== PA1516 (2-oxo-4-hydroxy-4-carboxy-5-ureidoimidazoline decarboxylase), Pseudomonas aeruginosa ==

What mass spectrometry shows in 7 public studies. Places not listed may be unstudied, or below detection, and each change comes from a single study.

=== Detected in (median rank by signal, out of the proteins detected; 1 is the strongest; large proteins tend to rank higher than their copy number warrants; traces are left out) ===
cultured cells | rank 1900 of 3300 (6 studies, 1200 to 2600)

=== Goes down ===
carbenicillin (4 h) vs untreated 4 h control — Pseudomonas aeruginosa clinical isolate LESB58 grown in cation-adjusted Mueller-Hinton broth — 2.6× (n=4)
piperacillin (4 h) vs untreated 4 h control — Pseudomonas aeruginosa clinical isolate LESB58 grown in cation-adjusted Mueller-Hinton broth — 2.4× (n=4)

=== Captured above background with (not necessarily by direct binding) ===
heme probe IW02 vs DMSO — probe-labelled, biotin-enriched proteins from Pseudomonas aeruginosa PAO1 cells — 3.3× (n=4)